## yhfE Putative aminopeptidase YhfE in Bacillus subtilis

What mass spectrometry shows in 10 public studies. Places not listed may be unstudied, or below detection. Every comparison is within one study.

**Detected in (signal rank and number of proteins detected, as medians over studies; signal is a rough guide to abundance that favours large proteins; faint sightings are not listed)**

spores and germinating cells; no. 490 of 1500 (1 study)
spores; no. 470 of 1300 (1 study)
pellicle biofilm; no. 640 of 2500 (1 study)
cultured cells; no. 590 of 1700 (7 studies, 150 to 1100)

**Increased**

Bacillus subtilis PY79 wild-type cells | 3% ethanol (60 min) vs untreated | 8.4x (n=3)
Bacillus subtilis PY79 cells with clean deletion of rsbRA-rsbS and all other stressosome components | 3% ethanol (60 min) vs untreated, in stressosome deletion strain | 8x (n=3)
Bacillus subtilis PY79 cells with stop codons in rsbRA and rsbS and deletion of other stressosome components | 3% ethanol (60 min) vs untreated, in rsbRA/rsbS stop-codon strain | 5.4x (n=3)
Bacillus subtilis cultures grown in LB medium at 37 °C | 30 min at 54 °C vs before heat shock, ymcA deletion | 2.3x (n=3)
Bacillus subtilis cultures grown in LB medium at 37 °C | 60 min at 54 °C vs before heat shock, ymcA deletion | 2.3x (n=3)
Bacillus subtilis 168 cells grown in LB | transition phase vs late exponential phase, wild type | 2.5x (n=4)
Bacillus subtilis 168 cells grown in LB | transition phase vs late exponential phase, ymcA deletion | 1.8x (n=4)
Bacillus subtilis 168 cells grown in LB | transition phase vs late exponential phase, (p)ppGpp0 mutant | 1.9x (n=4)
Bacillus subtilis 168 cells grown in LB | transition phase vs late exponential phase, (p)ppGpp0 ymcA double mutant | 2.7x (n=4)
pellicle biofilm of Bacillus subtilis NCIB 3610 | 20 h vs 8 h of biofilm growth | 2.2x (n=3)
pellicle biofilm of Bacillus subtilis NCIB 3610 | 32 h vs 8 h of biofilm growth | 2.7x (n=3)